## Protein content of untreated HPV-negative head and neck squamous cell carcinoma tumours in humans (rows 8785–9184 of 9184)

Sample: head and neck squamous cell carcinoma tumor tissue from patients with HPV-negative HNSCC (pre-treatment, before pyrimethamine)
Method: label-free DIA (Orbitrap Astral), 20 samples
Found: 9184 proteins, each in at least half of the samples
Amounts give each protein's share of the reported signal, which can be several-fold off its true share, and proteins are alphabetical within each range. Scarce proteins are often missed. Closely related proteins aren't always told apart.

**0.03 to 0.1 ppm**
Gene name	Description
ABCC3	ATP-binding cassette sub-family C member 3
ABLIM3	Actin-binding LIM protein 3
ACAP3	Arf-GAP with coiled-coil, ANK repeat and PH domain-containing protein 3
ACTMAP	Actin maturation protease
ADAM19	Disintegrin and metalloproteinase domain-containing protein 19
ADAMTSL5	ADAMTS-like protein 5
ADGRE3	Adhesion G protein-coupled receptor E3
AFMID	Kynurenine formamidase
ALAS1	5-aminolevulinate synthase, non-specific, mitochondrial
ALG14	UDP-N-acetylglucosamine transferase subunit ALG14
ALKBH1	Nucleic acid dioxygenase ALKBH1
ANKRD10	Ankyrin repeat domain-containing protein 10
ANKRD40	Ankyrin repeat domain-containing protein 40
APBB1	Amyloid beta precursor protein binding family B member 1
ARG2	Arginase-2, mitochondrial
ARHGAP23	Rho GTPase-activating protein 23
ARHGAP42	Rho GTPase-activating protein 42
ARID3B	AT-rich interactive domain-containing protein 3B
ARRDC4	Arrestin domain-containing protein 4
ASXL2	Putative Polycomb group protein ASXL2
ATAD2B	ATPase family AAA domain-containing protein 2B
ATAT1	Alpha-tubulin N-acetyltransferase 1
ATP10D	Phospholipid-transporting ATPase VD
ATP8B1	Phospholipid-transporting ATPase IC
ATRIP	ATR-interacting protein
BAZ2B	Bromodomain adjacent to zinc finger domain protein 2B
BBS7	BBSome complex member BBS7
BCL11A	BCL11 transcription factor A
BRMS1L	Breast cancer metastasis-suppressor 1-like protein
C2CD2	C2 domain-containing protein 2
C4orf33	UPF0462 protein C4orf33
CADM3	Cell adhesion molecule 3
CAMKMT	Calmodulin-lysine N-methyltransferase
CASS4	Cas scaffolding protein family member 4
CBX6	Chromobox protein homolog 6
CCDC137	Coiled-coil domain-containing protein 137
CCDC8	Coiled-coil domain-containing protein 8
CCN4	CCN family member 4
CD22	B-cell receptor CD22
CD300LF	CMRF35-like molecule 1
CD302	CD302 antigen
CD33	Myeloid cell surface antigen CD33
CDCA3	Cell division cycle-associated protein 3
CENPH	Centromere protein H
CEP120	Centrosomal protein of 120 kDa
CFAP410	Cilia- and flagella-associated protein 410
CHAC2	Glutathione-specific gamma-glutamylcyclotransferase 2
CHD9	Chromodomain-helicase-DNA-binding protein 9
CHFR	E3 ubiquitin-protein ligase CHFR
CINP	Cyclin-dependent kinase 2-interacting protein
CLEC14A	C-type lectin domain family 14 member A
CLOCK	Circadian locomoter output cycles protein kaput
CNTLN	Centlein
COBL	Protein cordon-bleu
COP1	E3 ubiquitin-protein ligase COP1
CRIM1	Cysteine-rich motor neuron 1 protein
CSF2RA	Granulocyte-macrophage colony-stimulating factor receptor subunit alpha
CYP27C1	Cytochrome P450 27C1
CYP2J2	Cytochrome P450 2J2
DCBLD2	Discoidin, CUB and LCCL domain-containing protein 2
DENND1B	DENN domain-containing protein 1B
DENND5A	DENN domain-containing protein 5A
DEPDC5	GATOR1 complex protein DEPDC5
DPH3	Diphthamide biosynthesis protein 3
DPH7	Diphthine methyltransferase
DTX3	Probable E3 ubiquitin-protein ligase DTX3
EDARADD	Ectodysplasin-A receptor-associated adapter protein
EURL	Protein EURL homolog
EZH1	Histone-lysine N-methyltransferase EZH1
FBXO17	F-box only protein 17
FBXO21	F-box only protein 21
FBXO28	F-box only protein 28
FBXO44	F-box only protein 44
FGD1	FYVE, RhoGEF and PH domain-containing protein 1
FILIP1	Filamin-A-interacting protein 1
FKBPL	FK506-binding protein-like
FMO4	Dimethylaniline monooxygenase [N-oxide-forming] 4
FRMD4A	FERM domain-containing protein 4A
GAST	Gastrin
GEN1	Flap endonuclease GEN homolog 1
GIMAP6	GTPase IMAP family member 6
GLCCI1	Glucocorticoid-induced transcript 1 protein
GON4L	GON-4-like protein
GORAB	RAB6-interacting golgin
GPAM	Glycerol-3-phosphate acyltransferase 1, mitochondrial
GPR155	Lysosomal cholesterol signaling protein
GPR39	G-protein coupled receptor 39
HECW2	E3 ubiquitin-protein ligase HECW2
HLA-DQB2	HLA class II histocompatibility antigen, DQ beta 2 chain
ICE2	Little elongation complex subunit 2
IDNK	Probable gluconokinase
IL4R	Interleukin-4 receptor subunit alpha
ING3	Inhibitor of growth protein 3
INO80E	INO80 complex subunit E
ITGA9	Integrin alpha-9
JARID2	Protein Jumonji
JMJD4	2-oxoglutarate and iron-dependent oxygenase JMJD4
KDM4A	Lysine-specific demethylase 4A
KPTN	KICSTOR complex protein kaptin
LARGE2	Xylosyl- and glucuronyltransferase LARGE2
LCE3A	Late cornified envelope protein 3A
LMO4	LIM domain transcription factor LMO4
LRATD1	Protein LRATD1
MCTP2	Multiple C2 and transmembrane domain-containing protein 2
METTL21A	Protein N-lysine methyltransferase METTL21A
MFSD12	Major facilitator superfamily domain-containing protein 12
MIEF2	Mitochondrial dynamics protein MID49
MLF1	Myeloid leukemia factor 1
MOCS1	Molybdenum cofactor biosynthesis protein 1
MRM2	rRNA methyltransferase 2, mitochondrial
MSL2	E3 ubiquitin-protein ligase MSL2
MSL3	MSL complex subunit 3
MTERF4	Transcription termination factor 4, mitochondrial
MTRF1L	Peptide chain release factor 1-like, mitochondrial
NANP	N-acylneuraminate-9-phosphatase
NCOA1	Nuclear receptor coactivator 1
NDFIP2	NEDD4 family-interacting protein 2
NLGN4Y	Neuroligin-4, Y-linked
NR1H3	Oxysterols receptor LXR-alpha
NRCAM	Neuronal cell adhesion molecule
NRG1	Pro-neuregulin-1, membrane-bound isoform
NTM	Neurotrimin
ORAI1	Calcium release-activated calcium channel protein 1
OTUD1	OTU domain-containing protein 1
PBX1	Pre-B-cell leukemia transcription factor 1
PEAK3	Protein PEAK3
PI15	Peptidase inhibitor 15
PIAS3	E3 SUMO-protein ligase PIAS3
PIK3IP1	Phosphoinositide-3-kinase-interacting protein 1
PLEKHG1	Pleckstrin homology domain-containing family G member 1
PLEKHG2	Pleckstrin homology domain-containing family G member 2
POM121	Nuclear envelope pore membrane protein POM 121
PPM1K	Protein phosphatase Mn(2+)-dependent 1K
PPP1R3G	Protein phosphatase 1 regulatory subunit 3G
PPT2	Lysosomal thioesterase PPT2
PRICKLE3	Prickle planar cell polarity protein 3
PSCA	Prostate stem cell antigen
PTS	6-pyruvoyl tetrahydrobiopterin synthase
PXMP4	Peroxisomal membrane protein 4
RAD18	E3 ubiquitin-protein ligase RAD18
RAPGEFL1	Rap guanine nucleotide exchange factor-like 1
RASSF8	Ras association domain-containing protein 8
RBM43	RNA-binding protein 43
RBMX2	RNA-binding motif protein, X-linked 2
RNF13	E3 ubiquitin-protein ligase RNF13
RNF135	E3 ubiquitin-protein ligase RNF135
RNF34	E3 ubiquitin-protein ligase RNF34
RNF4	E3 ubiquitin-protein ligase RNF4
RPGR	X-linked retinitis pigmentosa GTPase regulator
RSPRY1	RING finger and SPRY domain-containing protein 1
SBNO2	Protein strawberry notch homolog 2
SCGB3A1	Secretoglobin family 3A member 1
SCML2	Sex comb on midleg-like protein 2
SLC25A26	Mitochondrial S-adenosylmethionine carrier protein
SLC25A30	Kidney mitochondrial carrier protein 1
SLC25A44	Solute carrier family 25 member 44
SLC35F2	Solute carrier family 35 member F2
SMURF1	E3 ubiquitin-protein ligase SMURF1
SMYD4	Protein-lysine N-methyltransferase SMYD4
SNRNP48	U11/U12 small nuclear ribonucleoprotein 48 kDa protein
SNX19	Sorting nexin-19
SOX13	Transcription factor SOX-13
SP4	Transcription factor Sp4
SPICE1	Spindle and centriole-associated protein 1
ST3GAL4	CMP-N-acetylneuraminate-beta-galactosamide-alpha-2,3-sialyltransferase 4
ST6GALNAC2	Alpha-N-acetylgalactosaminide alpha-2,6-sialyltransferase 2
STK11	Serine/threonine-protein kinase STK11
SUPT20H	Transcription factor SPT20 homolog
SYT7	Synaptotagmin-7
TBC1D22B	TBC1 domain family member 22B
TBC1D8	TBC1 domain family member 8
TM6SF1	Transmembrane 6 superfamily member 1
TMEM219	Insulin-like growth factor-binding protein 3 receptor
TNFRSF10B	Tumor necrosis factor receptor superfamily member 10B
TOP3A	DNA topoisomerase 3-alpha
TRIM7	E3 ubiquitin-protein ligase TRIM7
TRPV4	Transient receptor potential cation channel subfamily V member 4
TSEN2	tRNA-splicing endonuclease subunit Sen2
UBXN2A	UBX domain-containing protein 2A
ZBTB33	Transcriptional regulator Kaiso
ZBTB40	Zinc finger and BTB domain-containing protein 40
ZC3H8	Zinc finger CCCH domain-containing protein 8
ZCCHC17	Zinc finger CCHC domain-containing protein 17
ZDHHC18	Palmitoyltransferase ZDHHC18
ZDHHC6	Palmitoyltransferase ZDHHC6
ZFYVE27	Protrudin
ZNF417	Zinc finger protein 417
ZNF644	Zinc finger protein 644
ZNF668	Zinc finger protein 668
ZNF691	Zinc finger protein 691
ZNF768	Zinc finger protein 768
ZNF865	Zinc finger protein 865
ZWINT	Outer kinetochore KNL1 complex subunit ZWINT

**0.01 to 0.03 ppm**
Gene	Name
ABCA6	ATP-binding cassette sub-family A member 6
ABCG1	ATP-binding cassette sub-family G member 1
ABITRAM	Protein Abitram
ADRA2A	Alpha-2A adrenergic receptor
AFF1	AF4/FMR2 family member 1
ANAPC11	Anaphase-promoting complex subunit 11
ANO8	Anoctamin-8
APEX2	DNA-(apurinic or apyrimidinic site) endonuclease 2
APLNR	Apelin receptor
ASPM	Abnormal spindle-like microcephaly-associated protein
ASRGL1	Isoaspartyl peptidase/L-asparaginase
ATP13A4	Probable cation-transporting ATPase 13A4
AUTS2	Autism susceptibility gene 2 protein
BBS9	Protein PTHB1
BCL2L11	Bcl-2-like protein 11
BICRAL	BRD4-interacting chromatin-remodeling complex-associated protein-like
BMX	Cytoplasmic tyrosine-protein kinase BMX
C11orf52	Uncharacterized protein C11orf52
CARD10	Caspase recruitment domain-containing protein 10
CBFA2T3	Protein CBFA2T3
CCHCR1	Coiled-coil alpha-helical rod protein 1
CDCA2	Cell division cycle-associated protein 2
CDCA8	Borealin
CDH6	Cadherin-6
CEP95	Centrosomal protein of 95 kDa
CKAP2L	Cytoskeleton-associated protein 2-like
CLIP4	CAP-Gly domain-containing linker protein 4
CUL9	Cullin-9
DENND2C	DENN domain-containing protein 2C
DGKE	Diacylglycerol kinase epsilon
DNAJC14	DnaJ homolog subfamily C member 14
DYNC2I2	Cytoplasmic dynein 2 intermediate chain 2
EEF1AKMT1	EEF1A lysine methyltransferase 1
EEF2KMT	Protein-lysine N-methyltransferase EEF2KMT
EEIG2	EEIG family member 2
EPB41L4B	Band 4.1-like protein 4B
FAM171A1	Protein FAM171A1
FBXO46	F-box only protein 46
FHL5	Four and a half LIM domains protein 5
FRY	Protein furry homolog
GLMP	Glycosylated lysosomal membrane protein
GMCL1	Germ cell-less protein-like 1
GPBP1	Vasculin
GRK3	G protein-coupled receptor kinase 3
GRK5	G protein-coupled receptor kinase 5
GSE1	Genetic suppressor element 1
GTSE1	G2 and S phase-expressed protein 1
HIDE1	Protein HIDE1
HIVEP2	Transcription factor HIVEP2
HPS1	BLOC-3 complex member HPS1
ICAM2	Intercellular adhesion molecule 2
ICOSLG	ICOS ligand
IFT172	Intraflagellar transport protein 172 homolog
IL1A	Interleukin-1 alpha
IPPK	Inositol-pentakisphosphate 2-kinase
IQCB1	IQ calmodulin-binding motif-containing protein 1
IRX4	Iroquois-class homeodomain protein IRX-4
ITGB1BP1	Integrin beta-1-binding protein 1
ITPRIPL2	Inositol 1,4,5-trisphosphate receptor-interacting protein-like 2
JAG2	Protein jagged-2
KANSL1	KAT8 regulatory NSL complex subunit 1
KDM4B	Lysine-specific demethylase 4B
KIF20B	Kinesin-like protein KIF20B
KIF7	Kinesin-like protein KIF7
KLHL36	Kelch-like protein 36
KLHL42	Kelch-like protein 42
LAMC3	Laminin subunit gamma-3
LCOR	Ligand-dependent corepressor
LECT2	Leukocyte cell-derived chemotaxin-2
LRIG3	Leucine-rich repeats and immunoglobulin-like domains protein 3
LSAMP	Limbic system-associated membrane protein
MACC1	Metastasis-associated in colon cancer protein 1
MAFK	Transcription factor MafK
MAGED4	Melanoma-associated antigen D4
MAGI1	Membrane-associated guanylate kinase, WW and PDZ domain-containing protein 1
MCF2L	Guanine nucleotide exchange factor DBS
MEIS1	Homeobox protein Meis1
MREG	Melanoregulin
MRS2	Magnesium transporter MRS2 homolog, mitochondrial
MTF1	Metal regulatory transcription factor 1
MUS81	Structure-specific endonuclease subunit MUS81
MYO9A	Unconventional myosin-IXa
NEK4	Serine/threonine-protein kinase Nek4
NTN4	Netrin-4
OSBPL7	Oxysterol-binding protein-related protein 7
P2RY11	P2Y purinoceptor 11
PAK6	Serine/threonine-protein kinase PAK 6
PIGM	GPI alpha-1,4-mannosyltransferase I, catalytic subunit
PIM1	Serine/threonine-protein kinase pim-1
PKD2	Polycystin-2
PMS2	Mismatch repair endonuclease PMS2
POLM	DNA-directed DNA/RNA polymerase mu
PRMT2	Protein arginine N-methyltransferase 2
PRR11	Proline-rich protein 11
PSEN2	Presenilin-2
PUSL1	tRNA pseudouridine synthase-like 1
RAET1E	Retinoic acid early transcript 1E
RBIS	Ribosomal biogenesis factor
RCBTB1	RCC1 and BTB domain-containing protein 1
RECQL4	ATP-dependent DNA helicase Q4
RFXAP	Regulatory factor X-associated protein
RGPD1	RANBP2-like and GRIP domain-containing protein 1
RPS19BP1	Active regulator of SIRT1
RXYLT1	Ribitol-5-phosphate xylosyltransferase 1
SATB1	DNA-binding protein SATB1
SFXN5	Sideroflexin-5
SIAH2	E3 ubiquitin-protein ligase SIAH2
SIK2	Serine/threonine-protein kinase SIK2
SKA3	Spindle and kinetochore-associated protein 3
SLC11A1	Natural resistance-associated macrophage protein 1
SLC25A51	Mitochondrial nicotinamide adenine dinucleotide transporter SLC25A51
SLC4A11	Solute carrier family 4 member 11
SMCR8	Guanine nucleotide exchange protein SMCR8
SMOC2	SPARC-related modular calcium-binding protein 2
SOST	Sclerostin
SP140	Nuclear body protein SP140
SP6	Transcription factor Sp6
SS18L1	Calcium-responsive transactivator
ST3GAL2	CMP-N-acetylneuraminate-beta-galactosamide-alpha-2,3-sialyltransferase 2
STK16	Serine/threonine-protein kinase 16
STYX	Serine/threonine/tyrosine-interacting protein
SUCO	SUN domain-containing ossification factor
TAB3	TGF-beta-activated kinase 1 and MAP3K7-binding protein 3
TAFAZZIN	Tafazzin
TBC1D9	TBC1 domain family member 9
TBP	TATA-box-binding protein
TCF3	Transcription factor E2-alpha
TEF	Thyrotroph embryonic factor
TEPSIN	AP-4 complex accessory subunit Tepsin
TGFA	Protransforming growth factor alpha
THAP4	Peroxynitrite isomerase THAP4
TM7SF3	Transmembrane 7 superfamily member 3
TMEM39B	Transmembrane protein 39B
TNFRSF14	Tumor necrosis factor receptor superfamily member 14
TNFRSF1A	Tumor necrosis factor receptor superfamily member 1A
TNFRSF1B	Tumor necrosis factor receptor superfamily member 1B
TRAF3IP1	TRAF3-interacting protein 1
TRDMT1	tRNA (cytosine(38)-C(5))-methyltransferase
TRIM41	E3 ubiquitin-protein ligase TRIM41
TRNAU1AP	tRNA selenocysteine 1-associated protein 1
TSPYL5	Testis-specific Y-encoded-like protein 5
TXNDC16	Thioredoxin domain-containing protein 16
UBE2Q2	Ubiquitin-conjugating enzyme E2 Q2
UBOX5	RING finger protein 37
USP9Y	Ubiquitin carboxyl-terminal hydrolase 9Y
WDR62	WD repeat-containing protein 62
WDR83	WD repeat domain-containing protein 83
WNT4	Protein Wnt-4
ZFHX3	Zinc finger homeobox protein 3
ZMAT3	Zinc finger matrin-type protein 3
ZNF106	Zinc finger protein 106
ZNF462	Zinc finger protein 462
ZNF646	Zinc finger protein 646
ZNF655	Zinc finger protein 655

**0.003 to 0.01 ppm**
Gene	Protein
ABCA7	Phospholipid-transporting ATPase ABCA7
ACOX2	Peroxisomal acyl-coenzyme A oxidase 2
ASH1L	Histone-lysine N-methyltransferase ASH1L
ATP2C2	Calcium-transporting ATPase type 2C member 2
ATXN7L3	Ataxin-7-like protein 3
BATF2	Basic leucine zipper transcriptional factor ATF-like 2
BCL9	B-cell CLL/lymphoma 9 protein
BUB1	Mitotic checkpoint serine/threonine-protein kinase BUB1
C1orf21	Uncharacterized protein C1orf21
CBFA2T2	Protein CBFA2T2
CBX2	Chromobox protein homolog 2
CCDC174	Coiled-coil domain-containing protein 174
CCSER2	Serine-rich coiled-coil domain-containing protein 2
CDC25B	M-phase inducer phosphatase 2
CEND1	Cell cycle exit and neuronal differentiation protein 1
CENPN	Centromere protein N
CENPT	Centromere protein T
CEP164	Centrosomal protein of 164 kDa
CHSY3	Chondroitin sulfate synthase 3
CLEC10A	C-type lectin domain family 10 member A
CLEC4G	C-type lectin domain family 4 member G
CSF1	Macrophage colony-stimulating factor 1
FBXW8	F-box/WD repeat-containing protein 8
GINM1	Glycoprotein integral membrane protein 1
KCNJ15	ATP-sensitive inward rectifier potassium channel 15
KLHDC10	Kelch domain-containing protein 10
KLHL24	Kelch-like protein 24
LAG3	Lymphocyte activation gene 3 protein
LGALS9C	Galectin-9C
MFHAS1	Malignant fibrous histiocytoma-amplified sequence 1
NAV3	Neuron navigator 3
PF4V1	Platelet factor 4 variant
PPP1R3B	Protein phosphatase 1 regulatory subunit 3B
R3HDM2	R3H domain-containing protein 2
RAD51AP1	RAD51-associated protein 1
RESF1	Retroelement silencing factor 1
RIPK4	Receptor-interacting serine/threonine-protein kinase 4
RTTN	Rotatin
SCLT1	Sodium channel and clathrin linker 1
SHROOM1	Protein Shroom1
SINHCAF	SIN3-HDAC complex-associated factor
STC1	Stanniocalcin-1
TFPT	TCF3 fusion partner
TRIM8	E3 ubiquitin-protein ligase TRIM8
TRPM2	Transient receptor potential cation channel subfamily M member 2
USP31	Ubiquitin carboxyl-terminal hydrolase 31
WDR25	WD repeat-containing protein 25
YY1AP1	YY1-associated protein 1
ZBTB48	Zinc finger and BTB domain-containing protein 48
ZNF521	Zinc finger protein 521

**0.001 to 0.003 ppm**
Gene	Protein name
AMER1	APC membrane recruitment protein 1
ETAA1	Ewing's tumor-associated antigen 1
MROH6	Maestro heat-like repeat-containing protein family member 6